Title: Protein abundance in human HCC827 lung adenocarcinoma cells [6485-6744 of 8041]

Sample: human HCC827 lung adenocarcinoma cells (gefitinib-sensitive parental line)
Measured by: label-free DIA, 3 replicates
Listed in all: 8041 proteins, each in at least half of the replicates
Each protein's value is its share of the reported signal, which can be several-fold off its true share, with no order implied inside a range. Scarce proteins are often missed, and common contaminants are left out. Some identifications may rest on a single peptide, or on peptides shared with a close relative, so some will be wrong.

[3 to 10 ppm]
ABCD4
ABHD6
ABL2
ACSM4
ADAP1
ADAT3
AIF1L
AIG1
AKR1E2
ALAS1
AMACR
ANKRD40
AP1S3
AP4B1
AP4S1
APOBEC3B
ARL2BP
ARL5B
ARL6IP6
ARPIN
ASDURF
ATRAID
BAG4
BBLN
BBX
BCL3
BDH1
BICRA
BLM
BUD23
C19orf25
C1orf122
C1orf43
C1orf52
C2orf69
C2orf76
CASP1
CCBE1
CCDC28A
CCDC88C
CCNB2
CCND3
CDC34
CDC42SE2
CDCA8
CENPH
CENPI
CERS6
CHD9
CISD3
CKAP2
CKS2
CLK1
CLN6
CLU
CNEP1R1
CNOT11
COA1
COL4A2
CORO2B
CRYL1
CYP2S1
DCUN1D3
DENND1A
DGCR2
DGKH
DNAJC6
DPH7
DYNC2I1
EEIG1
EIF1AD
ENPP4
ENTPD4
EOGT
EXTL3
EYA3
FAM107B
FAM13A
FAM234A
FBP1
FEM1B
FERRY3
FHIP1B
FKBPL
FLVCR1
GDE1
GGACT
GGNBP2
GGT1
GPN2
GPRC5C
GPS2
GTF2A1
H1-3
HACD2
HAVCR1
HIF1AN
HLA-DRA
HOMER1
ICE1
ICMT
IDI1
IFRD2
IGF1R
IMPA2
IMPACT
INPP5K
KANSL2
KCTD5
KDELR2
KDM6A
KIF14
KLHL36
KLHL42
LAMA4
LARP1B
LEPROT
LGALSL
LIMK2
LMBRD1
LRG1
LRP8
LRRC8C
LYRM2
MAN1A1
MAPK8
MBOAT2
MCL1
MED13
MED28
MIF4GD
MLLT1
MMD
MON1B
MRM2
MRPL36
MTNAP1
MUTYH
NAT14
NBR1
NCK2
NECAP2
NECTIN1
NEIL2
NOTCH1
NR2C1
NRM
OPTN
PAEP
PAM
PAN2
PATZ1
PDCL
PDRG1
PEMT
PEX26
PHKA2
PIGA
PKD2
PKN1
PLD6
POF1B
PPCDC
PRMT7
PROSER2
PRR11
PRXL2C
RAMAC
RANGRF
RBIS
RBMS3
RFXANK
RHBDD1
RIN3
RNF185
RPUSD1
SAMD1
SCML2
SCOC
SENP6
SERINC3
SETX
SH3RF1
SINHCAF
SLC11A2
SLC23A2
SLC25A36
SLC29A2
SLC35F5
SLC38A7
SLC67A1
SLC9A7
SLCO2A1
SLX9
SNRNP27
SNX11
SNX29
SNX7
SORL1
SOX2
SP140L
SPATA2
SPICE1
SQLE
SRD5A3
SSNA1
ST3GAL4
ST7
STK17A
STK25
SYNJ1
TAF10
TAF5L
TBL1X
TBPL1
TDP2
TEAD1
TLCD1
TMC4
TMC5
TMEM120B
TMEM129
TMEM131
TMEM160
TMEM53
TMEM59
TMEM63B
TNFRSF10A
TNFRSF1A
TNFRSF6B
TOMM20
TOR3A
TRAF3
TRIM3
TRIM38
TTC9
UBE2J1
UBE3B
UCK1
USP38
USP46
VHL
VPS13B
WBP4
WDR26
WDR35
WDR47
WRAP73
XAGE1A
XXYLT1
YTHDF3
ZER1
ZFP37
ZFTRAF1
ZMYND11
ZNF595
ZNF654
ZNF800
ZNF845
ZRSR2P1/ZRSR2